## CTHT_0016670 – Ubiquitin-conjugating enzyme E2-16 kDa in Chaetomium thermophilum

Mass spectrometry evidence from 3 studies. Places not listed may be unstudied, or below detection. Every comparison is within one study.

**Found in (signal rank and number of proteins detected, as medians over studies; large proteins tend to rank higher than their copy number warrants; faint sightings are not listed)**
* cultured cells — #380 of 5000 (1 study)
* mycelium — #1800 of 3700 (1 study)

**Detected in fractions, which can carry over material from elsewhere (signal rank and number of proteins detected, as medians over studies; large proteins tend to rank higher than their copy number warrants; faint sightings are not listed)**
* cultured cells, high-molecular-weight SEC fractions — #260 of 3000 (1 study)